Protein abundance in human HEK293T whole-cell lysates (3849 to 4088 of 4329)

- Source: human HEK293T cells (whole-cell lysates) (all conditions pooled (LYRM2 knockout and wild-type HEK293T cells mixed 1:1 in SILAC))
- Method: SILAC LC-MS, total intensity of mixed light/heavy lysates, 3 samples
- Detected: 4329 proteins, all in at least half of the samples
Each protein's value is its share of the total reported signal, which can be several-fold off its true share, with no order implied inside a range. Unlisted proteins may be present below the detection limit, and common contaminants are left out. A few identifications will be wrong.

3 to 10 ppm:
- AACS – Acetoacetyl-CoA synthetase [Q86V21]
- AAGAB – Alpha- and gamma-adaptin-binding protein p34 [Q6PD74]
- ABHD12 – Lysophosphatidylserine lipase ABHD12 [Q8N2K0]
- ACAD10 – Acyl-CoA dehydrogenase family member 10 [Q6JQN1]
- AGFG1 – Arf-GAP domain and FG repeat-containing protein 1 [P52594]
- AGTPBP1 – Cytosolic carboxypeptidase 1 [Q9UPW5]
- AIDA – Axin interactor, dorsalization-associated protein [Q96BJ3]
- AKAP17A – A-kinase anchor protein 17A [Q02040]
- AKT2 – RAC-beta serine/threonine-protein kinase [P31751]
- AMFR – E3 ubiquitin-protein ligase AMFR [Q9UKV5]
- ANKRD52 – Serine/threonine-protein phosphatase 6 regulatory ankyrin repeat subunit C [Q8NB46]
- ANKZF1 – tRNA endonuclease ANKZF1 [Q9H8Y5]
- AP1S2 – AP-1 complex subunit sigma-2 [P56377]
- ARRB2 – Beta-arrestin-2 [P32121]
- ASS1 – Argininosuccinate synthase [P00966]
- ATF7 – Cyclic AMP-dependent transcription factor ATF-7 [P17544]
- BAG5 – BAG family molecular chaperone regulator 5 [Q9UL15]
- BCAP29 – B-cell receptor-associated protein 29 [Q9UHQ4]
- BCL10 – B-cell lymphoma/leukemia 10 [O95999]
- BIRC2 – Baculoviral IAP repeat-containing protein 2 [Q13490]
- BLTP3B – Bridge-like lipid transfer protein family member 3B [A0JNW5]
- BORCS6 – BLOC-1-related complex subunit 6 [Q96GS4]
- BPNT2 – Golgi-resident adenosine 3',5'-bisphosphate 3'-phosphatase [Q9NX62]
- BRD3 – Bromodomain-containing protein 3 [Q15059]
- BTAF1 – TATA-binding protein-associated factor 172 [O14981]
- BUD23 – 18S rRNA (guanine-N(7))-methyltransferase [O43709]
- C17orf75 – Protein Njmu-R1 [Q9HAS0]
- C1orf198 – Uncharacterized protein C1orf198 [Q9H425]
- C1orf52 – UPF0690 protein C1orf52 [Q8N6N3]
- C2orf42 – Uncharacterized protein C2orf42 [Q9NWW7]
- CAP2 – Adenylyl cyclase-associated protein 2 [P40123]
- CCZ1/CCZ1B – Vacuolar fusion protein CCZ1 homolog [P86791]
- CDC23 – Cell division cycle protein 23 homolog [Q9UJX2]
- CDS2 – Phosphatidate cytidylyltransferase 2 [O95674]
- CHD7 – Chromodomain-helicase-DNA-binding protein 7 [Q9P2D1]
- CHKA – Choline kinase alpha [P35790]
- CNOT10 – CCR4-NOT transcription complex subunit 10 [Q9H9A5]
- COQ9 – Ubiquinone biosynthesis protein COQ9, mitochondrial [O75208]
- CPAP – Centrosomal P4.1-associated protein [Q9HC77]
- CREG1 – Protein CREG1 [O75629]
- CUL7 – Cullin-7 [Q14999]
- CUSTOS – Protein CUSTOS [Q96C57]
- DDA1 – DET1- and DDB1-associated protein 1 [Q9BW61]
- DDB2 – DNA damage-binding protein 2 [Q92466]
- DESI2 – Deubiquitinase DESI2 [Q9BSY9]
- DHX34 – Probable ATP-dependent RNA helicase DHX34 [Q14147]
- DNAH9 – Dynein axonemal heavy chain 9 [Q9NYC9]
- DNM1 – Dynamin-1 [Q05193]
- ECSIT – Evolutionarily conserved signaling intermediate in Toll pathway, mitochondrial [Q9BQ95]
- EFHD1 – EF-hand domain-containing protein D1 [Q9BUP0]
- EIF4EBP2 – Eukaryotic translation initiation factor 4E-binding protein 2 [Q13542]
- EML2 – Echinoderm microtubule-associated protein-like 2 [O95834]
- ENO2 – Gamma-enolase [P09104]
- ENPP1 – Ectonucleotide pyrophosphatase/phosphodiesterase family member 1 [P22413]
- EPS8 – Epidermal growth factor receptor kinase substrate 8 [Q12929]
- ERAL1 – GTPase Era, mitochondrial [O75616]
- ERCC1 – DNA excision repair protein ERCC-1 [P07992]
- ERI1 – 3'-5' exoribonuclease 1 [Q8IV48]
- ERLIN1 – Erlin-1 [O75477]
- EXOC6 – Exocyst complex component 6 [Q8TAG9]
- FAM83D – Protein FAM83D [Q9H4H8]
- FBXL18 – F-box/LRR-repeat protein 18 [Q96ME1]
- FIBP – Acidic fibroblast growth factor intracellular-binding protein [O43427]
- FYN – Tyrosine-protein kinase Fyn [P06241]
- GDPGP1 – GDP-D-glucose phosphorylase 1 [Q6ZNW5]
- GHDC – GH3 domain-containing protein [Q8N2G8]
- GLE1 – mRNA export factor GLE1 [Q53GS7]
- GMNN – Geminin [O75496]
- GNPAT – Dihydroxyacetone phosphate acyltransferase [O15228]
- GPC6 – Glypican-6 [Q9Y625]
- GRB10 – Growth factor receptor-bound protein 10 [Q13322]
- GSKIP – GSK3B-interacting protein [Q9P0R6]
- GTF2H5 – General transcription factor IIH subunit 5 [Q6ZYL4]
- GTPBP3 – 5-taurinomethyluridine-[tRNA] synthase subunit GTPB3, mitochondrial [Q969Y2]
- GTPBP8 – GTP-binding protein 8 [Q8N3Z3]
- HAUS4 – HAUS augmin-like complex subunit 4 [Q9H6D7]
- HDDC3 – Guanosine-3',5'-bis(diphosphate) 3'-pyrophosphohydrolase MESH1 [Q8N4P3]
- HDHD3 – Haloacid dehalogenase-like hydrolase domain-containing protein 3 [Q9BSH5]
- HIP1R – Huntingtin-interacting protein 1-related protein [O75146]
- HMG20B – SWI/SNF-related matrix-associated actin-dependent regulator of chromatin subfamily E member 1-related [Q9P0W2]
- HMMR – Hyaluronan mediated motility receptor [O75330]
- HMOX1 – Heme oxygenase 1 [P09601]
- HTRA2 – Serine protease HTRA2, mitochondrial [O43464]
- IGF1R – Insulin-like growth factor 1 receptor [P08069]
- INA – Alpha-internexin [Q16352]
- INTS10 – Integrator complex subunit 10 [Q9NVR2]
- INTS4 – Integrator complex subunit 4 [Q96HW7]
- IQGAP2 – Ras GTPase-activating-like protein IQGAP2 [Q13576]
- IQSEC1 – IQ motif and SEC7 domain-containing protein 1 [Q6DN90]
- ITPK1 – Inositol-tetrakisphosphate 1-kinase [Q13572]
- ITPR1 – Inositol 1,4,5-trisphosphate-gated calcium channel ITPR1 [Q14643]
- KCTD15 – BTB/POZ domain-containing protein KCTD15 [Q96SI1]
- KIAA1191 – Putative monooxygenase p33MONOX [Q96A73]
- KIF1A – Kinesin-like protein KIF1A [Q12756]
- L3HYPDH – Trans-3-hydroxy-L-proline dehydratase [Q96EM0]
- LIN9 – Protein lin-9 homolog [Q5TKA1]
- LRRC8A – Volume-regulated anion channel subunit LRRC8A [Q8IWT6]
- MAP3K4 – Mitogen-activated protein kinase kinase kinase 4 [Q9Y6R4]
- MARS2 – Methionine--tRNA ligase, mitochondrial [Q96GW9]
- MBOAT7 – Membrane-bound acylglycerophosphatidylinositol O-acyltransferase MBOAT7 [Q96N66]
- MDP1 – Magnesium-dependent phosphatase 1 [Q86V88]
- MECR – Enoyl-[acyl-carrier-protein] reductase, mitochondrial [Q9BV79]
- MEIS1/MEIS2/MEIS3P1/… – Homeobox protein Meis1 [O00470]
- METTL16 – RNA N(6)-adenosine-methyltransferase METTL16 [Q86W50]
- MLST8 – Target of rapamycin complex subunit LST8 [Q9BVC4]
- MPP2 – MAGUK p55 subfamily member 2 [Q14168]
- MRPL33 – Large ribosomal subunit protein bL33m [O75394]
- MRPS18A – Large ribosomal subunit protein mL66 [Q9NVS2]
- MTF2 – Metal-response element-binding transcription factor 2 [Q9Y483]
- NAA38 – N-alpha-acetyltransferase 38, NatC auxiliary subunit [Q9BRA0]
- NBN – Nibrin [O60934]
- NCAPD3 – Condensin-2 complex subunit D3 [P42695]
- NCK1 – SH2/SH3 adapter protein NCK1 [P16333]
- NDFIP2 – NEDD4 family-interacting protein 2 [Q9NV92]
- NDUFB5 – NADH dehydrogenase [ubiquinone] 1 beta subcomplex subunit 5, mitochondrial [O43674]
- NES – Nestin [P48681]
- NFXL1 – NF-X1-type zinc finger protein NFXL1 [Q6ZNB6]
- NSUN4 – 5-cytosine rRNA methyltransferase NSUN4 [Q96CB9]
- NSUN6 – tRNA (cytosine(72)-C(5))-methyltransferase NSUN6 [Q8TEA1]
- NT5C3A – Cytosolic 5'-nucleotidase 3A [Q9H0P0]
- NUBP1 – Cytosolic Fe-S cluster assembly factor NUBP1 [P53384]
- NUSAP1 – Nucleolar and spindle-associated protein 1 [Q9BXS6]
- OSBPL3 – Oxysterol-binding protein-related protein 3 [Q9H4L5]
- PAGR1 – PAXIP1-associated glutamate-rich protein 1 [Q9BTK6]
- PCCB – Propionyl-CoA carboxylase beta chain, mitochondrial [P05166]
- PDF – Peptide deformylase, mitochondrial [Q9HBH1]
- PHAF1 – Phagosome assembly factor 1 [Q9BSU1]
- PHF14 – PHD finger protein 14 [O94880]
- PHF8 – Histone lysine demethylase PHF8 [Q9UPP1]
- PI4K2A – Phosphatidylinositol 4-kinase type 2-alpha [Q9BTU6]
- PIK3C3 – Phosphatidylinositol 3-kinase catalytic subunit type 3 [Q8NEB9]
- PIP5K1A – Phosphatidylinositol 4-phosphate 5-kinase type-1 alpha [Q99755]
- PNPLA6 – Patatin-like phospholipase domain-containing protein 6 [Q8IY17]
- POGLUT2 – Protein O-glucosyltransferase 2 [Q6UW63]
- POLR1F – DNA-directed RNA polymerase I subunit RPA43 [Q3B726]
- POLR2G – DNA-directed RNA polymerase II subunit RPB7 [P62487]
- POLR3F – DNA-directed RNA polymerase III subunit RPC6 [Q9H1D9]
- POMK – Protein O-mannose kinase [Q9H5K3]
- POP4 – Ribonuclease P protein subunit p29 [O95707]
- PPP4R1 – Serine/threonine-protein phosphatase 4 regulatory subunit 1 [Q8TF05]
- PRORP – Mitochondrial ribonuclease P catalytic subunit [O15091]
- PRTFDC1 – Phosphoribosyltransferase domain-containing protein 1 [Q9NRG1]
- PSMG4 – Proteasome assembly chaperone 4 [Q5JS54]
- PTPRK – Receptor-type tyrosine-protein phosphatase kappa [Q15262]
- PTPRS/PTPRD – Receptor-type tyrosine-protein phosphatase S [Q13332]
- PTRH1 – Peptidyl-tRNA hydrolase [Q86Y79]
- RAB5B – Ras-related protein Rab-5B [P61020]
- RAF1 – RAF proto-oncogene serine/threonine-protein kinase [P04049]
- RANBP10 – Ran-binding protein 10 [Q6VN20]
- RB1CC1 – RB1-inducible coiled-coil protein 1 [Q8TDY2]
- RBM33 – RNA-binding protein 33 [Q96EV2]
- RBSN – Rabenosyn-5 [Q9H1K0]
- RCC1L – RCC1-like G exchanging factor-like protein [Q96I51]
- RECQL5 – ATP-dependent DNA helicase Q5 [O94762]
- REL – Proto-oncogene c-Rel [Q04864]
- RFX5 – DNA-binding protein RFX5 [P48382]
- RIPK2 – Receptor-interacting serine/threonine-protein kinase 2 [O43353]
- RNF149 – E3 ubiquitin-protein ligase RNF149 [Q8NC42]
- RNF214 – RING finger protein 214 [Q8ND24]
- RPAP2 – Putative RNA polymerase II subunit B1 CTD phosphatase RPAP2 [Q8IXW5]
- RPS19BP1 – Active regulator of SIRT1 [Q86WX3]
- RPS6KA5/RPS6KA4 – Ribosomal protein S6 kinase alpha-5 [O75582]
- RTF2 – Replication termination factor 2 [Q9BY42]
- RTN1 – Reticulon-1 [Q16799]
- RUFY3 – Protein RUFY3 [Q7L099]
- RWDD1 – RWD domain-containing protein 1 [Q9H446]
- SAMD4B – Protein Smaug homolog 2 [Q5PRF9]
- SCFD2 – Sec1 family domain-containing protein 2 [Q8WU76]
- SCO2 – Protein SCO2 homolog, mitochondrial [O43819]
- SCPEP1 – Retinoid-inducible serine carboxypeptidase [Q9HB40]
- SCRN3 – Secernin-3 [Q0VDG4]
- SEC11C – Signal peptidase complex catalytic subunit SEC11C [Q9BY50]
- SETD2 – Histone-lysine N-methyltransferase SETD2 [Q9BYW2]
- SETDB1 – Histone-lysine N-methyltransferase SETDB1 [Q15047]
- SH3KBP1 – SH3 domain-containing kinase-binding protein 1 [Q96B97]
- SHTN1 – Shootin-1 [A0MZ66]
- SIX1 – Homeobox protein SIX1 [Q15475]
- SLC25A15 – Mitochondrial ornithine transporter 1 [Q9Y619]
- SLC25A19 – Mitochondrial thiamine pyrophosphate carrier [Q9HC21]
- SLC30A9 – Proton-coupled zinc antiporter SLC30A9, mitochondrial [Q6PML9]
- SLC7A5 – Large neutral amino acids transporter small subunit 1 [Q01650]
- SLU7 – Pre-mRNA-splicing factor SLU7 [O95391]
- SMARCA2 – SWI/SNF-related matrix-associated actin-dependent regulator of chromatin subfamily A member 2 [P51531]
- SMC5 – Structural maintenance of chromosomes protein 5 [Q8IY18]
- SMPDL3B – Acid sphingomyelinase-like phosphodiesterase 3b [Q92485]
- SNX4 – Sorting nexin-4 [O95219]
- SP3 – Transcription factor Sp3 [Q02447]
- SPAG7 – Sperm-associated antigen 7 [O75391]
- SPG21 – Maspardin [Q9NZD8]
- SRXN1 – Sulfiredoxin-1 [Q9BYN0]
- STARD7 – StAR-related lipid transfer protein 7, mitochondrial [Q9NQZ5]
- STIM1 – Stromal interaction molecule 1 [Q13586]
- STK24 – Serine/threonine-protein kinase 24 [Q9Y6E0]
- STK3 – Serine/threonine-protein kinase 3 [Q13188]
- SUGP1 – SURP and G-patch domain-containing protein 1 [Q8IWZ8]
- TANGO6 – Transport and Golgi organization protein 6 homolog [Q9C0B7]
- TAX1BP1 – Tax1-binding protein 1 [Q86VP1]
- TBCC – Tubulin-specific chaperone C [Q15814]
- TBCEL – Tubulin-specific chaperone cofactor E-like protein [Q5QJ74]
- TDP1 – Tyrosyl-DNA phosphodiesterase 1 [Q9NUW8]
- TFAP4 – Transcription factor AP-4 [Q01664]
- TLE5 – TLE family member 5 [Q08117]
- TMEM161A – Transmembrane protein 161A [Q9NX61]
- TMEM41A – Transmembrane protein 41A [Q96HV5]
- TMEM70 – Transmembrane protein 70, mitochondrial [Q9BUB7]
- TNRC6B – Trinucleotide repeat-containing gene 6B protein [Q9UPQ9]
- TSC2 – Tuberin [P49815]
- TTC19 – Tetratricopeptide repeat protein 19, mitochondrial [Q6DKK2]
- TTC38 – Tetratricopeptide repeat protein 38 [Q5R3I4]
- TTI2 – TELO2-interacting protein 2 [Q6NXR4]
- UBXN4 – UBX domain-containing protein 4 [Q92575]
- UQCC1 – Ubiquinol-cytochrome c reductase complex assembly factor 1 [Q9NVA1]
- URI1 – Unconventional prefoldin RPB5 interactor 1 [O94763]
- USP1 – Ubiquitin carboxyl-terminal hydrolase 1 [O94782]
- USP16 – Ubiquitin carboxyl-terminal hydrolase 16 [Q9Y5T5]
- UTP23 – rRNA-processing protein UTP23 homolog [Q9BRU9]
- UXT – Protein UXT [Q9UBK9]
- VAMP7 – Vesicle-associated membrane protein 7 [P51809]
- VGLL4 – Transcription cofactor vestigial-like protein 4 [Q14135]
- VIPAS39 – Spermatogenesis-defective protein 39 homolog [Q9H9C1]
- VPS36 – Vacuolar protein-sorting-associated protein 36 [Q86VN1]
- VPS50 – Syndetin [Q96JG6]
- VPS51 – Vacuolar protein sorting-associated protein 51 homolog [Q9UID3]
- WBP4 – WW domain-binding protein 4 [O75554]
- WDCP – WD repeat and coiled-coil-containing protein [Q9H6R7]
- WDR11 – WD repeat-containing protein 11 [Q9BZH6]
- WDR13 – WD repeat-containing protein 13 [Q9H1Z4]
- WDR35 – WD repeat-containing protein 35 [Q9P2L0]
- WDR41 – WD repeat-containing protein 41 [Q9HAD4]
- WDR89 – WD repeat-containing protein 89 [Q96FK6]
- WFS1 – Wolframin [O76024]
- YPEL5 – Protein yippee-like 5 [P62699]
- ZFP36L2 – mRNA decay activator protein ZFP36L2 [P47974]
- ZFYVE16 – Zinc finger FYVE domain-containing protein 16 [Q7Z3T8]
- ZMIZ2/ZMIZ1 – Zinc finger MIZ domain-containing protein 2 [Q8NF64]
- ZNF143/ZNF76 – Zinc finger protein 143 [P52747]
- ZNF146 – Zinc finger protein OZF [Q15072]
- ZNG1A/ZNG1E/ZNG1C/… – Zinc-regulated GTPase metalloprotein activator 1A [Q9BRT8]
- ZSWIM8 – Zinc finger SWIM domain-containing protein 8 [A7E2V4]
- ZYG11B – Protein zyg-11 homolog B [Q9C0D3]